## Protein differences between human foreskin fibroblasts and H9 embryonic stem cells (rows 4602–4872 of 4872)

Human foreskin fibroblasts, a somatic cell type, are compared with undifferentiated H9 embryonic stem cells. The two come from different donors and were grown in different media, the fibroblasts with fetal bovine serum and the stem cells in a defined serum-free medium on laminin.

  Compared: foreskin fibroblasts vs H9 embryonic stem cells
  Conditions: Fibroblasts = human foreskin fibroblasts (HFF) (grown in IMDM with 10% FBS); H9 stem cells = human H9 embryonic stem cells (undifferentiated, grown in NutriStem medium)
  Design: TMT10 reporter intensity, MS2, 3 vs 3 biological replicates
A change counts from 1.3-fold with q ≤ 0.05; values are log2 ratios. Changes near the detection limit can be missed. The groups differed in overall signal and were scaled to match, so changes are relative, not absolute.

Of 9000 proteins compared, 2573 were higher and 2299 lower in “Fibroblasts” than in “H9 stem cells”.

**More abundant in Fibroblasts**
GGH [Q92820]: +0.5, 3/3 agree; ENTPD4 [Q9Y227]: +0.5, 3/3 agree; NFATC1 [O95644]: +0.5, 3/3 agree; CENPO [Q9BU64]: +0.5, 3/3 agree; CABLES1 [Q8TDN4]: +0.5, 3/3 agree; TMEM245 [Q9H330]: +0.5, 3/3 agree; SNX30 [Q5VWJ9]: +0.5, 3/3 agree; CDC37 [Q16543]: +0.5, 3/3 agree; RBBP9 [O75884]: +0.5, 3/3 agree; HMOX2 [P30519]: +0.5, 3/3 agree; MICOS13 [Q5XKP0]: +0.5, 3/3 agree; NDUFB3 [O43676]: +0.5, 3/3 agree; NEK1 [Q96PY6]: +0.5, 3/3 agree; RAPGEF1 [Q13905]: +0.5, 3/3 agree; ACADS [P16219]: +0.5, 3/3 agree; HAPLN1 [P10915]: +0.5, 3/3 agree; DYNC1I2 [Q13409]: +0.5, 3/3 agree; CEP290 [O15078]: +0.5, 3/3 agree; PPP3CB [P16298]: +0.5, 3/3 agree; SCYL2 [Q6P3W7]: +0.5, 3/3 agree; MECR [Q9BV79]: +0.5, 3/3 agree; GNAQ [P50148]: +0.5, 3/3 agree; PLEKHA8 [Q96JA3]: +0.5, 3/3 agree; LIMCH1 [Q9UPQ0]: +0.5, 3/3 agree; FRMD4A [Q9P2Q2]: +0.5, 3/3 agree; DUSP11 [O75319]: +0.5, 3/3 agree; PRDX6 [P30041]: +0.5, 3/3 agree; TOMM34 [Q15785]: +0.4, 3/3 agree; PTPN23 [Q9H3S7]: +0.4, 3/3 agree; FOCAD [Q5VW36]: +0.4, 3/3 agree.
BLOC1S5 [Q8TDH9]: +0.4, 3/3 agree; LZTFL1 [Q9NQ48]: +0.4, 3/3 agree; NFIL3 [Q16649]: +0.4, 3/3 agree; ABCA1 [O95477]: +0.4, 3/3 agree; GNAS [P63092]: +0.4, 3/3 agree; TXN2 [Q99757]: +0.4, 3/3 agree; FXR2 [P51116]: +0.4, 3/3 agree; PCNX3 [Q9H6A9]: +0.4, 3/3 agree; SWAP70 [Q9UH65]: +0.4, 3/3 agree; ARFGEF2 [Q9Y6D5]: +0.4, 3/3 agree; ATP6V1C1 [P21283]: +0.4, 3/3 agree; RNF149 [Q8NC42]: +0.4, 3/3 agree; ARSG [Q96EG1]: +0.4, 3/3 agree; LARP7 [Q4G0J3]: +0.4, 3/3 agree; PAX6 [P26367]: +0.4, 3/3 agree; PFDN5 [Q99471]: +0.4, 3/3 agree; GMPPA [Q96IJ6]: +0.4, 3/3 agree; MED29 [Q9NX70]: +0.4, 3/3 agree; M0R2C6 (serine--tRNA ligase): +0.4, 3/3 agree; TM9SF3 [Q9HD45]: +0.4, 3/3 agree; PPIP5K2 [O43314]: +0.4, 3/3 agree; COL8A1 [P27658]: +0.4, 3/3 agree; ASXL2 [Q76L83]: +0.4, 3/3 agree; VPS26B [Q4G0F5]: +0.4, 3/3 agree; SLC7A1 [P30825]: +0.4, 3/3 agree; ULBP3 [Q9BZM4]: +0.4, 3/3 agree; ARPP19 [P56211]: +0.4, 3/3 agree; ACSS2 [Q9NR19]: +0.4, 3/3 agree; OCRL [Q01968]: +0.4, 3/3 agree; SLC2A13 [Q96QE2]: +0.4, 3/3 agree.
ATOX1 [O00244]: +0.4, 3/3 agree; C2orf49 [Q9BVC5]: +0.4, 3/3 agree; CMTM6 [Q9NX76]: +0.4, 3/3 agree; OSBPL1A [Q9BXW6]: +0.4, 3/3 agree; ATF7 [P17544]: +0.4, 3/3 agree; CCDC90B [Q9GZT6]: +0.4, 3/3 agree; ABHD10 [Q9NUJ1]: +0.4, 3/3 agree; ACAD11 [Q709F0]: +0.4, 3/3 agree; BCAS4 [Q8TDM0]: +0.4, 3/3 agree; ZNF362 [Q5T0B9]: +0.4, 3/3 agree; BLOC1S6 [Q9UL45]: +0.4, 3/3 agree; GSTA4 [O15217]: +0.4, 3/3 agree; STUB1 [Q9UNE7]: +0.4, 3/3 agree; RELN [P78509]: +0.4, 3/3 agree; CDH6 [P55285]: +0.4, 3/3 agree; SLC9A6 [Q92581]: +0.4, 3/3 agree; PLCE1 [Q9P212]: +0.4, 3/3 agree; GNAI2 [P04899]: +0.4, 3/3 agree; FBXO7 [Q9Y3I1]: +0.4, 3/3 agree; IGDCC4 [Q8TDY8]: +0.4, 3/3 agree; ACVR1 [Q04771]: +0.4, 3/3 agree; CNBP [P62633]: +0.4, 3/3 agree; TXLNA [P40222]: +0.4, 3/3 agree; DOCK11 [Q5JSL3]: +0.4, 3/3 agree; DNASE2 [O00115]: +0.4, 3/3 agree; GRAMD4 [Q6IC98]: +0.4, 3/3 agree; GNB4 [Q9HAV0]: +0.4, 3/3 agree; HCFC2 [Q9Y5Z7]: +0.4, 3/3 agree; PFN2 [C9J0J7]: +0.4, 3/3 agree; SDC4 [P31431]: +0.4, 3/3 agree.
C18orf32 [Q8TCD1]: +0.4, 3/3 agree; CSNK1G2 [P78368]: +0.4, 3/3 agree; AIP [O00170]: +0.4, 3/3 agree; PYGB [P11216]: +0.4, 3/3 agree; CEP170 [Q5SW79]: +0.4, 3/3 agree; EMC3 [Q9P0I2]: +0.4, 3/3 agree; ADD3 [Q9UEY8]: +0.4, 3/3 agree; EOGT [Q5NDL2]: +0.4, 3/3 agree; ATXN3 [P54252]: +0.4, 3/3 agree; ARV1 [Q9H2C2]: +0.4, 3/3 agree; SRGAP2 [O75044]: +0.4, 3/3 agree; UBR1 [Q8IWV7]: +0.4, 3/3 agree; SH3D19 [Q5HYK7]: +0.4, 3/3 agree; ARHGEF11 [O15085]: +0.4, 3/3 agree; PLPP1 [O14494]: +0.4, 3/3 agree; DYNC1H1 [Q14204]: +0.4, 3/3 agree; GM2A [P17900]: +0.4, 3/3 agree; TBC1D25 [Q3MII6]: +0.4, 3/3 agree; RECQL [P46063]: +0.4, 3/3 agree; RPTOR [Q8N122]: +0.4, 3/3 agree; FAM83H [Q6ZRV2]: +0.4, 3/3 agree; POGLUT1 [Q8NBL1]: +0.4, 3/3 agree; STN1 [Q9H668]: +0.4, 3/3 agree; ARHGAP21 [Q5T5U3]: +0.4, 3/3 agree; SARAF [Q96BY9]: +0.4, 3/3 agree; ERCC6 [Q03468]: +0.4, 3/3 agree; CCDC91 [Q7Z6B0]: +0.4, 3/3 agree; KLC2 [Q9H0B6]: +0.4, 3/3 agree; TSPYL1 [Q9H0U9]: +0.4, 3/3 agree; RUFY3 [Q7L099]: +0.4, 3/3 agree.
ZNF431 [Q8TF32]: +0.4, 3/3 agree; TMBIM6 [P55061]: +0.4, 3/3 agree; FKBP2 [P26885]: +0.4, 3/3 agree; ZSWIM8 [A7E2V4]: +0.4, 3/3 agree; FBXO21 [O94952]: +0.4, 3/3 agree; GAA [P10253]: +0.4, 3/3 agree; WDSUB1 [Q8N9V3]: +0.4, 3/3 agree; IGBP1 [P78318]: +0.4, 3/3 agree; MRPS28 [Q9Y2Q9]: +0.4, 3/3 agree; GSDMA [Q96QA5]: +0.4, 3/3 agree; PRKD1 [Q15139]: +0.4, 3/3 agree; PTPN11 [Q06124]: +0.4, 3/3 agree; MARF1 [Q9Y4F3]: +0.4, 3/3 agree; PEX14 [O75381]: +0.4, 3/3 agree; NAGPA [Q9UK23]: +0.4, 3/3 agree; NAXD [Q8IW45]: +0.4, 3/3 agree; TUBB3 [Q13509]: +0.4, 3/3 agree; DPCD [Q9BVM2]: +0.4, 3/3 agree; DERL2 [Q9GZP9]: +0.4, 3/3 agree; NEMF [O60524]: +0.4, 3/3 agree; ZSCAN18 [Q8TBC5]: +0.4, 3/3 agree; GLUD1 [P00367]: +0.4, 3/3 agree; SLC25A46 [Q96AG3]: +0.4, 3/3 agree; FPGT [O14772]: +0.4, 3/3 agree; MICAL1 [Q8TDZ2]: +0.4, 3/3 agree; PDCD6 [O75340]: +0.4, 3/3 agree; KCNAB2 [Q13303]: +0.4, 3/3 agree; BCL2L1 [Q07817]: +0.4, 3/3 agree; DYM [Q7RTS9]: +0.4, 3/3 agree; USP51 [Q70EK9]: +0.4, 3/3 agree.
NPC2 [P61916]: +0.4, 3/3 agree; KIAA1549 [Q9HCM3]: +0.4, 3/3 agree; NOL4L [Q96MY1]: +0.4, 3/3 agree; OTUD4 [Q01804]: +0.4, 3/3 agree; GALNT4 [Q8N4A0]: +0.4, 3/3 agree; NDUFB11 [Q9NX14]: +0.4, 3/3 agree; COG3 [Q96JB2]: +0.4, 3/3 agree; EEF1D [E9PRY8]: +0.4, 3/3 agree; AP5M1 [Q9H0R1]: +0.4, 3/3 agree; SEC11A [P67812]: +0.4, 3/3 agree; PNPLA6 [Q8IY17]: +0.4, 3/3 agree; TSC1 [Q92574]: +0.4, 3/3 agree; TJAP1 [Q5JTD0]: +0.4, 3/3 agree; GGCX [P38435]: +0.4, 3/3 agree; CACNA2D1 [P54289]: +0.4, 3/3 agree; SEC24A [O95486]: +0.4, 3/3 agree; ETFA [P13804]: +0.4, 3/3 agree; PTGIS [Q16647]: +0.4, 3/3 agree; PCDHGB6/PCDHGB3 [Q9Y5F9]: +0.4, 3/3 agree; HDAC5 [Q9UQL6]: +0.4, 3/3 agree; SLC39A6 [Q13433]: +0.4, 3/3 agree; CYFIP1 [Q7L576]: +0.4, 3/3 agree; LTBP1 [Q14766]: +0.4, 3/3 agree; XPNPEP3 [Q9NQH7]: +0.4, 3/3 agree; ZNG1B/ZNG1E/ZNG1C [Q8IUF1]: +0.4, 3/3 agree; MAPK12 [P53778]: +0.4, 3/3 agree; LRRC17 [Q8N6Y2]: +0.4, 3/3 agree; YPEL5 [P62699]: +0.4, 3/3 agree; TTC7B [Q86TV6]: +0.4, 3/3 agree; TIGAR [Q9NQ88]: +0.4, 3/3 agree.
NIPSNAP3A [Q9UFN0]: +0.4, 3/3 agree; TRIM56 [Q9BRZ2]: +0.4, 3/3 agree; PALS1 [Q8N3R9]: +0.4, 3/3 agree; MTCL2 [O94964]: +0.4, 3/3 agree; HACD2 [Q6Y1H2]: +0.4, 3/3 agree; DVL1/DVL1P1 [O14640]: +0.4, 3/3 agree; YWHAQ [P27348]: +0.4, 3/3 agree; RABGAP1 [Q9Y3P9]: +0.4, 3/3 agree; AP3B1 [O00203]: +0.4, 3/3 agree; ATXN7L3 [Q14CW9]: +0.4, 3/3 agree; ABCD3 [P28288]: +0.4, 3/3 agree; HAAO [P46952]: +0.4, 3/3 agree; TBC1D24 [Q9ULP9]: +0.4, 3/3 agree; SSH1 [Q8WYL5]: +0.4, 3/3 agree; SPTLC2 [O15270]: +0.4, 3/3 agree; NLRX1 [Q86UT6]: +0.4, 3/3 agree; GNAZ [P19086]: +0.4, 3/3 agree; PYROXD1 [Q8WU10]: +0.4, 3/3 agree; DENR [O43583]: +0.4, 3/3 agree; LRRC8D [Q7L1W4]: +0.4, 3/3 agree; ATP6V1F [Q16864]: +0.4, 3/3 agree; FAF2 [Q96CS3]: +0.4, 3/3 agree; CGAS [Q8N884]: +0.4, 3/3 agree; SVIL [O95425]: +0.4, 3/3 agree; DSTYK [Q6XUX3]: +0.4, 3/3 agree; RAB18 [Q9NP72]: +0.4, 3/3 agree; SLC44A2 [Q8IWA5]: +0.4, 3/3 agree; MAPK14 [Q16539]: +0.4, 3/3 agree; ARRB1 [P49407]: +0.4, 3/3 agree; TRAK1 [Q9UPV9]: +0.4, 3/3 agree.
ENTPD6 [O75354]: +0.4, 3/3 agree; UBE2B [P63146]: +0.4, 3/3 agree; ATAD3A [Q9NVI7]: +0.4, 3/3 agree; DVL3 [Q92997]: +0.4, 3/3 agree; RABL2B/RABL2A [Q9UNT1]: +0.4, 3/3 agree; LPCAT4 [Q643R3]: +0.4, 3/3 agree; DLG5 [Q8TDM6]: +0.4, 3/3 agree; TRMT11 [Q7Z4G4]: +0.4, 3/3 agree; VPS33B [Q9H267]: +0.4, 3/3 agree; PCDH7 [O60245]: +0.4, 3/3 agree; SORCS1 [Q8WY21]: +0.4, 3/3 agree; FN3K [Q9H479]: +0.4, 3/3 agree; DHX32 [Q7L7V1]: +0.4, 3/3 agree; TPT1 [P13693]: +0.4, 3/3 agree; PIP4P2 [Q8N4L2]: +0.4, 3/3 agree; REST [Q13127]: +0.4, 3/3 agree; DCUN1D3 [Q8IWE4]: +0.4, 3/3 agree; PTPMT1 [Q8WUK0]: +0.4, 3/3 agree; AJUBA [Q96IF1]: +0.4, 3/3 agree; TUBGCP3 [Q96CW5]: +0.4, 3/3 agree; TRIP6 [Q15654]: +0.4, 3/3 agree; DFFB [O76075]: +0.4, 3/3 agree; NUDCD1 [Q96RS6]: +0.4, 3/3 agree; FRMD8 [Q9BZ67]: +0.4, 3/3 agree; TEX264 [Q9Y6I9]: +0.4, 3/3 agree; ARMCX3 [Q9UH62]: +0.4, 3/3 agree; SPDL1 [Q96EA4]: +0.4, 3/3 agree; CGRRF1 [Q99675]: +0.4, 3/3 agree; MINDY2 [Q8NBR6]: +0.4, 3/3 agree; PMM2 [O15305]: +0.4, 3/3 agree.
MFSD5 [Q6N075]: +0.4, 3/3 agree; SPRY4 [Q9C004]: +0.4, 3/3 agree; PITPNM1 [O00562]: +0.4, 3/3 agree; C19orf47 [Q8N9M1]: +0.4, 3/3 agree; BORCS5 [Q969J3]: +0.4, 3/3 agree; ANKRD26 [Q9UPS8]: +0.4, 3/3 agree; NUCB1 [Q02818]: +0.4, 3/3 agree; FER [P16591]: +0.4, 3/3 agree; GGNBP2 [Q9H3C7]: +0.4, 3/3 agree; FHIP1B [Q8N612]: +0.4, 3/3 agree; TNIP2 [Q8NFZ5]: +0.4, 3/3 agree; GARS1 [P41250]: +0.4, 3/3 agree; DNAJC25 [Q9H1X3]: +0.4, 3/3 agree; ULK3 [Q6PHR2]: +0.4, 3/3 agree; GRHL2 [Q6ISB3]: +0.4, 3/3 agree; NTMT1 [Q9BV86]: +0.4, 3/3 agree; APC [P25054]: +0.4, 3/3 agree; NCOA1 [Q15788]: +0.4, 3/3 agree; PFKL [P17858]: +0.4, 3/3 agree; SZRD1 [Q7Z422]: +0.4, 3/3 agree; MARCKS [P29966]: +0.4, 3/3 agree; WDR91 [A4D1P6]: +0.4, 3/3 agree; CARS [E9PLP0]: +0.4, 3/3 agree; BNIP2 [Q12982]: +0.4, 3/3 agree; AMZ2 [Q86W34]: +0.4, 3/3 agree; CEP97 [Q8IW35]: +0.4, 3/3 agree; GAPDH [P04406]: +0.4, 3/3 agree; TNRC6C [Q9HCJ0]: +0.4, 3/3 agree; GIPC1 [O14908]: +0.4, 3/3 agree; PIK3CB [P42338]: +0.4, 3/3 agree.
BIRC2 [Q13490]: +0.4, 3/3 agree.